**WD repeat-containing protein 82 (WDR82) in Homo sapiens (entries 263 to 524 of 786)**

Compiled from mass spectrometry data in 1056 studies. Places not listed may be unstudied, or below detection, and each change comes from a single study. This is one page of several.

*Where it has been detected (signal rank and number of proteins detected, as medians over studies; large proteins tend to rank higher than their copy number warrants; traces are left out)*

1411H cells	rank 1100 of 2100 (1 study)
pluripotent stem cells	rank 1900 of 5600 (1 study)
SK-MEL-28 cells	rank 2100 of 7000 (2 studies, 1500 to 2600)
induced regulatory T cells	rank 1500 of 3500 (1 study)
iPSC-derived astrocytes	rank 2100 of 6900 (3 studies, 1500 to 3500)
Caki-1 cells	rank 1500 of 3400 (1 study)
Ramos cells	rank 1700 of 4500 (5 studies, 1500 to 2300)
THP-1 macrophages	rank 1900 of 5500 (6 studies, 1500 to 2300)
H1792 cells	rank 1400 of 2900 (1 study)
SUM159PT cells	rank 1900 of 5600 (5 studies, 1800 to 2800)
HCC1937 cells	rank 1600 of 4100 (1 study)
OE19 cells	rank 1400 of 3200 (1 study)
cultured adipocytes	rank 2000 of 6000 (1 study)
RMG-1 cells	rank 1300 of 2500 (1 study)
RKO cells	rank 1900 of 5600 (8 studies, middle half 1700 to 2200)
PNT1A cells	rank 1800 of 5300 (1 study)
glioblastoma stem cells	rank 1500 of 3400 (1 study)
bone marrow	rank 1600 of 3800 (2 studies, 1200 to 2000)
colon cancer cells	rank 2000 of 6100 (1 study)
HT-29 cells	rank 2200 of 7500 (5 studies, 2000 to 4000)
HFFF-TERT fibroblasts (Homo sapiens with Human betaherpesvirus 5)	rank 2100 of 7000 (2 studies, 1800 to 2400)
renal proximal tubular epithelial cells	rank 2200 of 7500 (1 study)
HD-MB03 cells	rank 1700 of 4300 (2 studies, 1100 to 2300)
UT-7 cells	rank 2000 of 5900 (1 study)
iPSC-derived myoblasts	rank 1900 of 5700 (1 study)
teratoma	rank 1500 of 3400 (1 study)
HCT116 cells	rank 1900 of 5400 (31 studies, middle half 1600 to 2200)
N/TERT keratinocytes	rank 1800 of 4700 (1 study)
AC16 cells	rank 2100 of 6500 (2 studies, 1900 to 2200)
HaCaT cells	rank 2000 of 5800 (5 studies, 1200 to 2100)
CD8+ T cell clones	rank 1400 of 2800 (1 study)
iPSC-derived neural stem cells (Homo sapiens with Zika virus)	rank 1000 of 1500 (1 study)
LNCaP cells	rank 2000 of 6100 (6 studies, 1800 to 3800)
Huh7 cells (Homo sapiens with Severe acute respiratory syndrome coronavirus 2)	rank 2000 of 5900 (2 studies, 1100 to 2900)
tumor interstitial fluid	rank 1200 of 2200 (1 study)
HSC-6 cells	rank 1500 of 3200 (1 study)
fibroblasts (Homo sapiens with Murine respirovirus)	rank 2200 of 7300 (1 study)
kidney organoids	rank 1600 of 3800 (2 studies, 1600 to 1700)
skin mast cells	rank 1400 of 2900 (1 study)
GP2d cells	rank 2100 of 6200 (1 study)
NT2-D1 cells	rank 1800 of 4800 (1 study)
brain organoids (Homo sapiens with Oropouche virus)	rank 1900 of 5200 (1 study)
SU.86.86 cells	rank 2300 of 7900 (1 study)
CuFi-5 cells	rank 1600 of 3700 (1 study)
luminal progenitor cells	rank 2000 of 5800 (1 study)
lung	rank 1900 of 5300 (6 studies, 1500 to 3100)
NCI-H2030 cells	rank 2000 of 5600 (2 studies, 1800 to 2100)
induced neurons	rank 2000 of 5900 (5 studies, 1300 to 3400)
U-87 MG cells	rank 2300 of 7900 (2 studies, 2200 to 2500)
MCF-7 cells	rank 2000 of 5900 (23 studies, middle half 1900 to 2400)
SK-MEL-2 cells	rank 2100 of 6600 (1 study)
lentoid bodies	rank 2500 of 8700 (1 study)
1BR3-hTERT cells	rank 2300 of 7400 (1 study)
enteroids	rank 2100 of 6300 (1 study)
Capan-2 cells	rank 1600 of 3700 (2 studies, 1400 to 1900)
pelvis bone marrow	rank 2000 of 5500 (1 study)
ERα-CALUX cells	rank 1800 of 4700 (1 study)
NCI-H1568 cells	rank 2200 of 7200 (1 study)
patient-derived glioblastoma cells	rank 1700 of 4100 (1 study)
DKFZ-BT40 cells	rank 2000 of 5600 (1 study)
activated CD4+ T cells	rank 1600 of 3400 (1 study)
K029A cells	rank 2200 of 6600 (1 study)
colorectal cancer organoids	rank 2100 of 6200 (3 studies, 1600 to 3600)
NLF cells	rank 1600 of 3600 (1 study)
ovarian carcinoma	rank 1800 of 4400 (1 study)
monocytes (Homo sapiens with Zika virus)	rank 1400 of 2800 (1 study)
Panc-1 cells	rank 2200 of 6600 (5 studies, 1600 to 2700)
glioblastoma cells	rank 2200 of 6400 (5 studies, 1600 to 3200)
SCaBER cells	rank 2000 of 5400 (1 study)
skin-derived mast cells	rank 1700 of 4100 (1 study)
exocrine pancreas	rank 2100 of 5800 (2 studies, 1900 to 2200)
AGS cells	rank 2000 of 5300 (3 studies, 1900 to 3000)
CHME3 cells	rank 1700 of 3800 (1 study)
T47D cells	rank 1900 of 4800 (7 studies, 1200 to 3000)
CD8+ T cells	rank 1400 of 2600 (3 studies, 820 to 1800)
MCF10A cells	rank 2100 of 6000 (8 studies, middle half 1800 to 2600)
COR-L24 cells	rank 2500 of 8500 (1 study)
NCI-H1650 cells	rank 1600 of 3300 (1 study)
T cells	rank 1700 of 3700 (7 studies, 840 to 2900)
DLD-1 cells	rank 1800 of 4200 (8 studies, middle half 1500 to 1900)
urothelial cells	rank 2400 of 7500 (1 study)
Huh7 xenograft tumor (Homo sapiens with Mus musculus)	rank 1800 of 4400 (1 study)
ECRF24 cells	rank 1600 of 3300 (1 study)
LS174T cells	rank 1900 of 4700 (2 studies, 1700 to 2100)
MDA-MB-231 cells	rank 1900 of 4700 (31 studies, middle half 1500 to 2200)
lung tumor	rank 2100 of 5700 (4 studies, 2000 to 2400)
glioblastoma primary cells	rank 1500 of 3200 (1 study)
A549 cells	rank 2200 of 6400 (25 studies, middle half 1900 to 2500)
giant cell tumor of bone cells	rank 2300 of 7000 (1 study)
HCT-15 cells	rank 2100 of 5900 (2 studies, 1600 to 2600)
pancreatic stellate cells	rank 1800 of 4200 (1 study)
articular chondrocytes	rank 2400 of 7200 (1 study)
HMC3 cells	rank 2500 of 8100 (2 studies, 2300 to 2700)
LN-18 cells	rank 1300 of 2300 (1 study)
U251 cells	rank 2000 of 5400 (3 studies, 2000 to 2100)
THP-1 macrophages (Homo sapiens with Vaccinia virus)	rank 2400 of 7200 (1 study)
ME-1 cells	rank 2100 of 5800 (1 study)
osteosarcoma cells	rank 2400 of 7100 (1 study)
Caco-2 cells	rank 2000 of 5200 (5 studies, 980 to 3200)
Huh1 cells	rank 2100 of 5900 (2 studies, 2100 to 2200)
LPS141 cells	rank 2300 of 6600 (1 study)
urothelial tumoroids	rank 1700 of 3800 (1 study)
OE33 cells	rank 1900 of 4600 (2 studies, 1600 to 2200)
HepG2 cells	rank 2300 of 6700 (17 studies, middle half 2000 to 2800)
iPSC-derived cardiomyocyte differentiation culture	rank 1900 of 4400 (1 study)
A549 cells (Homo sapiens with Severe acute respiratory syndrome coronavirus 2)	rank 1700 of 3600 (3 studies, 860 to 2300)
urothelial cells (Homo sapiens with BK polyomavirus)	rank 2400 of 7500 (1 study)
EGI-1 cells	rank 2100 of 5800 (1 study)
endothelial cells	rank 1800 of 4300 (1 study)
BJ fibroblasts	rank 1400 of 2500 (1 study)
MEG-01 cells	rank 2400 of 7300 (2 studies, 2100 to 2700)
HFFF-TERT fibroblasts	rank 2300 of 6900 (2 studies, 2000 to 2700)
ARPE-19 cells	rank 2300 of 6600 (2 studies, 2200 to 2300)
brain microvascular endothelial cells	rank 2000 of 4900 (5 studies, 1800 to 2700)
SK-N-BE(2) cells	rank 2300 of 6600 (2 studies, 1200 to 3300)
astrocytes	rank 2000 of 4800 (2 studies, 1500 to 2400)
ovarian tumor	rank 2400 of 7300 (3 studies, 2100 to 2600)
MRC-5 cells	rank 2000 of 4700 (2 studies, 1200 to 2700)
stem cell-derived cerebral organoids	rank 2100 of 5600 (1 study)
monocytes	rank 1400 of 2600 (2 studies, 1400 to 1500)
LGG275 astrocytoma cells	rank 2100 of 5300 (1 study)
LM2 cells	rank 2500 of 7400 (1 study)
HFF-1 cells (Homo sapiens with Human betaherpesvirus 5)	rank 2000 of 5100 (1 study)
MDA-MB-415 cells	rank 1800 of 4000 (1 study)
BJ-5ta cells	rank 2300 of 6400 (1 study)
synovial fibroblasts	rank 2200 of 6000 (1 study)
skin organoid epidermis	rank 2400 of 7100 (1 study)
diffuse intrinsic pontine glioma cells	rank 1500 of 2600 (1 study)
2102Ep cells	rank 1600 of 3200 (1 study)
HFFF-TERT fibroblasts (Homo sapiens with Vaccinia virus)	rank 2400 of 6900 (2 studies, 2000 to 2800)
prefrontal cortex	rank 2700 of 8500 (1 study)
keratinocytes	rank 1800 of 4000 (4 studies, 1500 to 2300)
Caco-2 cells (Homo sapiens with Severe acute respiratory syndrome coronavirus 2)	rank 2100 of 5100 (4 studies, 1700 to 2600)
skeletal muscle myotubes	rank 1700 of 3400 (2 studies, 1300 to 2100)
HFF-1 cells	rank 2100 of 5400 (3 studies, 1800 to 3700)
RPMI-8226 cells	rank 2300 of 6200 (2 studies, 2200 to 2400)
blood neutrophils	rank 1800 of 3900 (8 studies, middle half 1400 to 2200)
skin fibroblasts	rank 2000 of 4500 (6 studies, 1300 to 4700)
MDA-MB-231-LM2 cells	rank 2200 of 5600 (1 study)
HLE-B3 cells	rank 2000 of 4600 (1 study)
A-498 cells	rank 2200 of 5300 (2 studies, 1600 to 2800)
RPE1 cells	rank 1800 of 3800 (4 studies, 1500 to 2300)
intermediate monocytes	rank 1900 of 4100 (1 study)
hTERT RPE-1 cells	rank 2500 of 7100 (3 studies, 1700 to 2600)
endometrium	rank 1900 of 4000 (1 study)
organotypic epidermis	rank 2400 of 6700 (1 study)
NCI-H838 cells	rank 1700 of 3100 (1 study)
cerebellum	rank 1800 of 3700 (5 studies, 1600 to 2500)
SW480 cells	rank 2500 of 6900 (7 studies, 1300 to 3500)
fibroblasts	rank 2500 of 6800 (5 studies, 1500 to 3200)
pleura	rank 2200 of 5500 (1 study)
TEX cells	rank 2500 of 6800 (1 study)
BT-474 cells	rank 2300 of 5800 (4 studies, 1800 to 2500)
OMM2.3 cells	rank 1700 of 3300 (1 study)
WPMY-1 cells	rank 1700 of 3100 (1 study)
PEO1 cells	rank 2400 of 6300 (1 study)
internal thoracic artery endothelial cells	rank 1700 of 3000 (1 study)
DKFZ-BT66 cells	rank 2300 of 5700 (1 study)
iPSC-derived midbrain progenitor cells	rank 2500 of 6700 (1 study)
Hs 578T cells	rank 2300 of 5600 (2 studies, 1900 to 2700)
RH36 cells	rank 2000 of 4300 (1 study)
iPSC-derived cardiomyocytes	rank 2400 of 6100 (6 studies, 1500 to 3100)
HPAF-II cells	rank 1900 of 3800 (2 studies, 1600 to 2200)
LM3 cells	rank 2200 of 5300 (1 study)
breast cell lines	rank 1500 of 2300 (1 study)
A549 cells (Homo sapiens with Simian adenovirus Y25 with Severe acute respiratory syndrome coronavirus 2)	rank 2500 of 6400 (1 study)
hTERT-BJ-5ta fibroblasts	rank 1500 of 2300 (1 study)
monocyte-derived macrophages	rank 2200 of 5000 (8 studies, middle half 1800 to 3000)
Burkitt lymphoma tumor	rank 2200 of 4900 (1 study)
aortic endothelial cells	rank 2400 of 6100 (2 studies, 1600 to 3200)
HBEC3-KT cells	rank 2100 of 4600 (1 study)
cancer cell lines	rank 2600 of 6900 (2 studies, 2400 to 2800)
bone marrow mesenchymal stem cells	rank 2300 of 5500 (2 studies, 2000 to 2700)
cancer-associated fibroblasts	rank 2600 of 6700 (2 studies, 1800 to 3400)
NCH82 cells	rank 1600 of 2600 (1 study)
pelvis	rank 2300 of 5400 (1 study)
QBI-293 cells	rank 2600 of 7000 (1 study)
DAOY cells	rank 2400 of 5900 (2 studies, 2300 to 2500)
neutrophils	rank 2000 of 3900 (2 studies, 1800 to 2200)
colon organoids	rank 2300 of 5400 (2 studies, 2300 to 2400)
SCC-25 cells	rank 1800 of 3300 (1 study)
metastatic pancreatic ductal adenocarcinoma tumor	rank 2700 of 7000 (1 study)
pancreas	rank 2500 of 6200 (3 studies, 1500 to 2600)
dermal fibroblasts	rank 2400 of 5700 (9 studies, middle half 2100 to 2500)
SUIT-2 cells	rank 1600 of 2500 (1 study)
femoral artery	rank 1900 of 3600 (1 study)
skull bone marrow	rank 2100 of 4300 (1 study)
microglia	rank 2700 of 7200 (1 study)
LS1034 cells	rank 2900 of 7900 (1 study)
foreskin fibroblasts	rank 2300 of 5100 (2 studies, 1800 to 2800)
LX-2 cells	rank 2800 of 7300 (2 studies, 1900 to 3700)
brain	rank 2400 of 5700 (2 studies, 2300 to 2600)
epidermis of skin equivalent	rank 2000 of 3700 (1 study)
QH cells	rank 1900 of 3500 (1 study)
H9 embryonic stem cells	rank 2200 of 4600 (1 study)
A549-hACE2 cells	rank 2700 of 6700 (1 study)
prostate	rank 2200 of 4700 (2 studies, 1600 to 2900)
HUVEC	rank 2700 of 6500 (5 studies, 1100 to 3000)
cardiac endothelial cells	rank 3000 of 8400 (1 study)
urothelial tumor cells	rank 2000 of 3700 (1 study)
EA.hy926 cells	rank 2900 of 7900 (2 studies, 2000 to 3900)
HEK293A cells	rank 2200 of 4400 (1 study)
brain endothelial cells	rank 3000 of 8500 (1 study)
CD34+ bone marrow cells	rank 2100 of 4100 (1 study)
A549-ACE2 cells (Homo sapiens with Severe acute respiratory syndrome coronavirus 2)	rank 2500 of 5700 (3 studies, 2100 to 3100)
tumor pericytes	rank 2500 of 5600 (1 study)
left ventricle	rank 2600 of 6200 (3 studies, 2500 to 2600)
coronary artery endothelial cells	rank 2300 of 4700 (3 studies, 1700 to 2700)
KGN cells	rank 2000 of 3800 (2 studies, 1700 to 2300)
liver sinusoidal endothelial cells	rank 2800 of 6800 (1 study)
granulosa cells	rank 2400 of 5200 (2 studies)
LN-229 cells	rank 1800 of 2900 (1 study)
prostate cancer organoids	rank 2800 of 7100 (1 study)
lymphoblastoid cells	rank 2000 of 3600 (2 studies, 1700 to 2300)
craniopharyngioma	rank 2000 of 3600 (1 study)
peripheral blood mononuclear cells	rank 2600 of 5900 (5 studies, 850 to 3100)
BxPC-3 cells	rank 1900 of 3400 (2 studies, 1900 to 2000)
MD55A3 cells	rank 2900 of 7700 (1 study)
A549-ACE2 cells (Homo sapiens with Severe acute respiratory syndrome-related coronavirus)	rank 2500 of 5700 (1 study)
brainstem organoids	rank 1800 of 3000 (1 study)
SNU-387 cells	rank 2700 of 6300 (2 studies, 2600 to 2700)
VM-Cub-1 cells	rank 1600 of 2400 (1 study)
A549-hACE2 cells (Homo sapiens with Severe acute respiratory syndrome coronavirus 2)	rank 2800 of 6700 (1 study)
umbilical vein endothelial cells	rank 2500 of 5600 (4 studies, 2000 to 3200)
breast	rank 2700 of 6600 (2 studies, 1600 to 3900)
epithelial cells	rank 1800 of 2900 (1 study)
A549-ACE2 cells	rank 2600 of 5700 (3 studies, 2000 to 3200)
bronchial epithelial cells	rank 2500 of 5500 (1 study)
MDA-MB-468 cells	rank 2700 of 6200 (4 studies, 2000 to 3100)
143B cells	rank 2300 of 4500 (1 study)
bladder cancer cell lines	rank 2400 of 4900 (1 study)
H1944 cells	rank 1800 of 2700 (1 study)
kidney endothelial cells	rank 3100 of 8500 (1 study)
myocardium	rank 2600 of 6000 (1 study)
JHOC-5 cells	rank 2800 of 6900 (2 studies, 2700 to 2900)
temporal cortex	rank 2400 of 4800 (2 studies, 2200 to 2500)
NCI-H23 cells	rank 2500 of 5400 (2 studies, 1400 to 3600)
colorectal tumor	rank 2700 of 6100 (3 studies, 1900 to 3000)
lung endothelial cells	rank 3200 of 8500 (1 study)
iPS cells	rank 2100 of 3800 (4 studies, 2000 to 2300)
heart left ventricle	rank 2800 of 6800 (2 studies, 2200 to 3500)
middle temporal gyrus	rank 2000 of 3200 (1 study)
valve interstitial cells	rank 3000 of 7600 (1 study)
meibomian gland carcinoma cells	rank 2100 of 3800 (1 study)
myotubes	rank 2400 of 4800 (1 study)
MRC-5 cells (Homo sapiens with Simian adenovirus Y25 with Severe acute respiratory syndrome coronavirus 2)	rank 2700 of 5900 (1 study)
HEL cells	rank 2600 of 5500 (1 study)
naive pluripotent stem cells	rank 2300 of 4300 (1 study)
occipital cortex	rank 2200 of 3800 (1 study)
HepAD38 cells	rank 2300 of 4400 (1 study)
EBC-1 cells	rank 3000 of 7100 (1 study)
lung microvascular endothelial cells	rank 2400 of 4600 (1 study)
liver endothelial cells	rank 3300 of 8400 (1 study)
colon	rank 2400 of 4600 (4 studies, 2100 to 2600)
H4 neuroglioma cells	rank 2100 of 3500 (1 study)
dental pulp stem cells	rank 2300 of 4400 (1 study)
Huh-7 Lunet cells	rank 1800 of 2700 (1 study)
right atrial appendage	rank 2200 of 3900 (1 study)
451Lu cells	rank 2200 of 4000 (1 study)
cultured breast cell line	rank 3000 of 6900 (1 study)
SQ20B cells	rank 2000 of 3200 (1 study)
H1299 cells	rank 3100 of 7300 (3 studies, 2500 to 3400)